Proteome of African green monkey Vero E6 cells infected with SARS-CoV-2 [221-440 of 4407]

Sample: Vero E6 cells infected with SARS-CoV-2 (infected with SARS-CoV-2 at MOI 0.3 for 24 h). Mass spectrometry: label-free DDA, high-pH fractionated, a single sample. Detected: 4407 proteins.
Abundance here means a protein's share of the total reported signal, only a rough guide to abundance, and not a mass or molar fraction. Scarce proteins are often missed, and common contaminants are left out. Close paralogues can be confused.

PRPF8 (Pre-mRNA processing factor 8): 0.059%; HNRNPA3 (Heterogeneous nuclear ribonucleoprotein A3): 0.059%; CAD (Carbamoyl-phosphate synthetase 2, aspartate transcarbamylase, and dihydroorotase): 0.058%; RAN (GTP-binding nuclear protein Ran): 0.058%; PRKAR2A (Protein kinase cAMP-dependent type II regulatory subunit alpha): 0.058%; A0A0D9R4K6 (Signal recognition particle 14 kDa protein): 0.057%; CCT4 (T-complex protein 1 subunit delta): 0.057%; RPS14 (Ribosomal protein S14): 0.057%; RPS6 (40S ribosomal protein S6): 0.057%; CCT6A (Chaperonin containing TCP1 subunit 6A): 0.057%; YBX1 (Y-box binding protein 1): 0.056%; SFN (Stratifin): 0.056%.
VCL (Vinculin): 0.056%; A0A0D9SB72 (Large ribosomal subunit protein uL11): 0.056%; A0A0D9SAG1 (Ribosomal_L23eN domain-containing protein): 0.056%; CAPG (Capping actin protein, gelsolin like): 0.056%; IDH2 (Isocitrate dehydrogenase): 0.055%; ETFA (Electron transfer flavoprotein subunit alpha): 0.055%; PDS5A (PDS5 cohesin associated factor A): 0.055%; RPL27 (60S ribosomal protein L27): 0.055%; CLIC4 (Chloride intracellular channel protein): 0.054%; TCP1 (T-complex 1): 0.054%; PRKCSH (Protein kinase C substrate 80K-H): 0.054%; PCNA (Proliferating cell nuclear antigen): 0.054%.
RPLP0 (60S acidic ribosomal protein P0): 0.053%; A0A0D9S3C9 (Ribosomal protein L19): 0.053%; HSPA4 (Heat shock protein family A (Hsp70) member 4): 0.053%; PARP1 (Poly(ADP-ribose) polymerase 1): 0.053%; HNRNPD (Heterogeneous nuclear ribonucleoprotein D): 0.053%; ACADM (Acyl-CoA dehydrogenase medium chain): 0.053%; H1F0 (H1 histone family member 0): 0.053%; MVP (Major vault protein): 0.052%; TEX15 (Testis expressed 15, meiosis and synapsis associated): 0.052%; A0A0D9SC49 (IF rod domain-containing protein): 0.052%; PRDX3 (Thioredoxin domain-containing protein): 0.052%; ELAVL1 (ELAV-like protein): 0.052%.
TAGLN2 (Transgelin): 0.052%; A0A0D9SC26 (Large ribosomal subunit protein uL22): 0.051%; A0A0D9SDT2 (ATP synthase peripheral stalk subunit OSCP, mitochondrial): 0.051%; RPS11 (Ribosomal protein S11): 0.051%; SEPTIN2 (Septin 2): 0.051%; A0A0D9S602 (Ribosomal_L28e domain-containing protein): 0.051%; GSN (Gelsolin): 0.051%; TPR (Translocated promoter region, nuclear basket protein): 0.051%; HSPH1 (Heat shock protein family H (Hsp110) member 1): 0.051%; A0A0D9S814 (ATPase inhibitor, mitochondrial): 0.051%; SNRNP200 (Small nuclear ribonucleoprotein U5 subunit 200): 0.05%; NUDC (Nuclear distribution C, dynein complex regulator): 0.05%.
RPS23 (Ribosomal protein S23): 0.05%; EIF5A2 (eIF-5a domain-containing protein): 0.049%; STOM (Stomatin): 0.049%; HSPB1 (Heat shock protein family B (small) member 1): 0.049%; VDAC2 (Voltage dependent anion channel 2): 0.049%; A0A0D9R6H5 (Small ribosomal subunit protein uS8): 0.049%; RAB5C (RAB5C, member RAS oncogene family): 0.049%; ATP6V1A (ATPase H+ transporting V1 subunit A): 0.048%; RTCB (RNA-splicing ligase RtcB homolog): 0.048%; RPL26 (Ribosomal protein L26): 0.048%; RPLP2 (Ribosomal protein lateral stalk subunit P2): 0.048%; YWHAB (Tyrosine 3-monooxygenase/tryptophan 5-monooxygenase activation protein beta): 0.048%.
MYL12A (Myosin light chain 12A): 0.047%; Q2VIM8 (RBM1): 0.047%; CTSL (Procathepsin L): 0.047%; ERP29 (Endoplasmic reticulum resident protein 29): 0.047%; ACTN1 (Actinin alpha 1): 0.047%; HNRNPUL2 (Heterogeneous nuclear ribonucleoprotein U-like protein 2): 0.047%; SRSF2 (Serine and arginine rich splicing factor 2): 0.047%; PDCD6IP (BRO1 domain-containing protein): 0.047%; CBR1 (Carbonyl reductase 1): 0.047%; A0A0D9S890 (Large ribosomal subunit protein uL5): 0.047%; A0A0D9SCR9 (Large ribosomal subunit protein eL31): 0.047%; VDAC1 (Non-selective voltage-gated ion channel VDAC1): 0.047%.
SSB (Small RNA binding exonuclease protection factor La): 0.047%; MAT2A (S-adenosylmethionine synthase): 0.047%; A0A0D9SBE5 (Large ribosomal subunit protein uL3): 0.046%; RUVBL2 (RuvB-like helicase): 0.046%; TGM2 (Transglutaminase 2): 0.046%; LGALS1 (Galectin): 0.046%; MCM7 (DNA replication licensing factor MCM7): 0.046%; SLC25A13 (Solute carrier family 25 member 13): 0.046%; IGF2BP3 (Insulin like growth factor 2 mRNA binding protein 3): 0.046%; SUPT16H (SPT16 homolog, facilitates chromatin remodeling subunit): 0.046%; A0A0D9SCE0 (Large ribosomal subunit protein eL21): 0.046%; A0A0D9SA63 (Large ribosomal subunit protein uL29): 0.046%.
MIF (Macrophage migration inhibitory factor): 0.046%; SSBP1 (Single stranded DNA binding protein 1): 0.045%; RPS21 (40S ribosomal protein S21): 0.045%; 9b (ORF9b protein) from Severe acute respiratory syndrome coronavirus 2: 0.045%; A0A0D9S3H8 (Heterogeneous nuclear ribonucleoprotein A/B): 0.044%; LMAN1 (Protein ERGIC-53): 0.044%; NAPRT (Nicotinate phosphoribosyltransferase): 0.044%; GOT1 (Aspartate aminotransferase): 0.044%; CORO1C (Coronin): 0.044%; SCIN (Scinderin): 0.044%; TRAP1 (TNF receptor associated protein 1): 0.044%; UQCRC1 (Ubiquinol-cytochrome c reductase core protein 1): 0.044%.
ARHGDIA (Rho GDP dissociation inhibitor alpha): 0.044%; RAB1B (RAB1B, member RAS oncogene family): 0.044%; VARS (Valyl-tRNA synthetase): 0.043%; RALY (RALY heterogeneous nuclear ribonucleoprotein): 0.043%; NAP1L4 (Nucleosome assembly protein 1 like 4): 0.043%; CTSD (Cathepsin D): 0.043%; A0A0D9RX68 (PC4 domain-containing protein): 0.043%; RUVBL1 (RuvB-like helicase): 0.043%; PHGDH (D-3-phosphoglycerate dehydrogenase): 0.042%; A0A0D9QYW2 (Proliferation-associated 2G4): 0.042%; FH (Fumarate hydratase): 0.042%; CCT7 (T-complex protein 1 subunit eta): 0.042%.
MAP1B (Microtubule associated protein 1B): 0.042%; RPS5 (Ribosomal protein S5): 0.042%; A0A0D9S5M6 (Interleukin enhancer-binding factor 2): 0.042%; HSD17B4 (Hydroxysteroid 17-beta dehydrogenase 4): 0.041%; ALDH1B1 (Aldehyde dehydrogenase 1 family member B1): 0.041%; YWHAH (Tyrosine 3-monooxygenase/tryptophan 5-monooxygenase activation protein eta): 0.041%; EFTUD2 (Elongation factor Tu GTP binding domain containing 2): 0.041%; CAT (Catalase): 0.04%; A0A0D9RZ81 (Creatine kinase B-type): 0.04%; TXNDC5 (Thioredoxin domain containing 5): 0.04%; ATP6V1B2 (Vacuolar proton pump subunit B): 0.04%; CTTN (Cortactin): 0.04%.
A0A0D9SCH7 (Large ribosomal subunit protein uL13): 0.04%; A0A0D9SAV7 (Ribosomal_L16 domain-containing protein): 0.039%; CORO1B (Coronin): 0.039%; ACY1 (M20_dimer domain-containing protein): 0.039%; TMEM43 (Transmembrane protein 43): 0.039%; BDH2 (3-hydroxybutyrate dehydrogenase 2): 0.039%; LARS (Leucyl-tRNA synthetase): 0.039%; RPS20 (Ribosomal_S10 domain-containing protein): 0.039%; QARS (Glutaminyl-tRNA synthetase): 0.039%; RPL24 (Ribosomal protein L24): 0.039%; MYL6B (Myosin light chain 6B): 0.039%; HSD17B10 (Hydroxysteroid 17-beta dehydrogenase 10): 0.039%.
DARS (Aspartyl-tRNA synthetase): 0.038%; RPLP1 (Ribosomal protein lateral stalk subunit P1): 0.038%; ESYT1 (Extended synaptotagmin 1): 0.038%; CAPN2 (Calpain 2): 0.038%; LRRC59 (Leucine rich repeat containing 59): 0.038%; SHMT2 (Serine hydroxymethyltransferase): 0.038%; SF3B2 (Splicing factor 3b subunit 2): 0.038%; PSMD3 (Proteasome 26S subunit, non-ATPase 3): 0.038%; CDC42 (Cell division cycle 42): 0.038%; FKBP1A (Peptidylprolyl isomerase): 0.037%; ALYREF (Aly/REF export factor): 0.037%; EEF1A2 (Elongation factor 1-alpha): 0.037%.
RAB11A (RAB11A, member RAS oncogene family): 0.037%; A0A0D9S4E1 (Phosphatidylethanolamine-binding protein 1): 0.037%; TMPO (Thymopoietin): 0.037%; PSMC2 (Proteasome 26S subunit, ATPase 2): 0.037%; SNRNP70 (Small nuclear ribonucleoprotein U1 subunit 70): 0.037%; GFAP (Glial fibrillary acidic protein): 0.037%; DPYSL3 (Dihydropyrimidinase like 3): 0.037%; HNRNPH3 (Heterogeneous nuclear ribonucleoprotein H3): 0.037%; A0A0D9SDH4 (60S ribosomal protein L6): 0.037%; CAPZA1 (F-actin-capping protein subunit alpha): 0.037%; ABCB1 (p-glycoprotein): 0.037%; STIP1 (Stress induced phosphoprotein 1): 0.037%.
PSMD7 (Proteasome 26S subunit, non-ATPase 7): 0.037%; A0A0D9S3E8 (Large ribosomal subunit protein uL14): 0.036%; A0A0D9REB3 (Glutathione hydrolase): 0.036%; A0A0D9QWP9 (Ribosomal_L18e/L15P domain-containing protein): 0.036%; DLD (Dihydrolipoyl dehydrogenase): 0.036%; KIF5B (Kinesin-like protein): 0.036%; KTN1 (Kinectin 1): 0.036%; PPP2R1A (Protein phosphatase 2 scaffold subunit Aalpha): 0.036%; CNN3 (Calponin 3): 0.036%; RPL14 (Ribosomal_L14e domain-containing protein): 0.035%; PFKP (ATP-dependent 6-phosphofructokinase): 0.035%; A0A0D9QXA1 (ATP synthase subunit d, mitochondrial): 0.035%.
PSMA7 (Proteasome subunit alpha type): 0.035%; GFPT1 (Glutamine--fructose-6-phosphate transaminase 1): 0.035%; CTNNA1 (Catenin alpha 1): 0.035%; POR (NADPH--cytochrome P450 reductase): 0.035%; DDX1 (DEAD-box helicase 1): 0.035%; ITGB1 (Integrin beta): 0.035%; OGDH (Oxoglutarate dehydrogenase): 0.035%; SRSF6 (Serine and arginine rich splicing factor 6): 0.035%; XPO1 (Exportin 1): 0.035%; COPA (Coatomer subunit alpha): 0.035%; SEPTIN7 (Septin 7): 0.035%; A0A0D9SDJ1 (40S ribosomal protein S25): 0.035%.
SRSF3 (Serine and arginine rich splicing factor 3): 0.034%; DHX15 (DEAH-box helicase 15): 0.034%; PSMC4 (Proteasome 26S subunit, ATPase 4): 0.034%; PSMD2 (26S proteasome non-ATPase regulatory subunit 2): 0.034%; DLST (Dihydrolipoamide S-succinyltransferase): 0.034%; GALE (UDP-glucose 4-epimerase): 0.034%; POGLUT2 (Protein O-glucosyltransferase 2): 0.034%; YWHAQ (Tyrosine 3-monooxygenase/tryptophan 5-monooxygenase activation protein theta): 0.034%; GART (Trifunctional purine biosynthetic protein adenosine-3): 0.034%; A0A0D9RVT5 (DNA-(apurinic or apyrimidinic site) lyase): 0.034%; PRPF19 (Pre-mRNA processing factor 19): 0.034%; DBNL (Drebrin like): 0.033%.
STOML2 (Stomatin like 2): 0.033%; FBL (Fibrillarin): 0.033%; G3BP1 (G3BP stress granule assembly factor 1): 0.033%; DDB1 (DNA damage-binding protein 1): 0.033%; COX4I1 (Cytochrome c oxidase subunit 4I1): 0.033%; GTF2I (General transcription factor IIi): 0.033%; PSMB1 (Proteasome subunit beta): 0.032%; HMGB2 (High mobility group box 2): 0.032%; ATAD3A (ATPase family AAA domain containing 3A): 0.032%; EIF4G1 (Eukaryotic translation initiation factor 4 gamma 1): 0.032%; GCN1 (GCN1 activator of EIF2AK4): 0.032%; GARS (Glycyl-tRNA synthetase): 0.032%.
HSD17B2 (Hydroxysteroid 17-beta dehydrogenase 2): 0.032%; BCAP31 (B cell receptor associated protein 31): 0.031%; SEPTIN9 (Septin 9): 0.031%; NAP1L1 (Nucleosome assembly protein 1 like 1): 0.031%; PSMA2 (Proteasome subunit alpha type): 0.031%; HIST1H1D (Histone cluster 1 H1 family member d): 0.031%; LAP3 (Leucine aminopeptidase 3): 0.031%; HP1BP3 (Heterochromatin protein 1 binding protein 3): 0.031%; SSRP1 (FACT complex subunit SSRP1): 0.031%; HNRNPR (Heterogeneous nuclear ribonucleoprotein R): 0.031%; RAB7A (RAB7A, member RAS oncogene family): 0.031%; CAPN1 (Calpain 1): 0.031%.
AIMP1 (Aminoacyl tRNA synthetase complex interacting multifunctional protein 1): 0.031%; SEC22B (SEC22 homolog B, vesicle trafficking protein (gene/pseudogene)): 0.031%; ARHGAP1 (Rho GTPase activating protein 1): 0.031%; SLC9A3R1 (Na(+)/H(+) exchange regulatory cofactor NHE-RF): 0.031%.